HexCer 18:1;O2/20:2

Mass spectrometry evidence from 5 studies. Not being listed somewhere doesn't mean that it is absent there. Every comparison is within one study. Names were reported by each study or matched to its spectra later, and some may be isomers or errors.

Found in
  liver (Mus musculus) — 3 studies
  T3M4 cells (Homo sapiens) — 1 study
  liver tumor (Mus musculus) — 1 study

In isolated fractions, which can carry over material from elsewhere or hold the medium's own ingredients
  SH-SY5Y cells, endolysosomes (Homo sapiens) — 1 study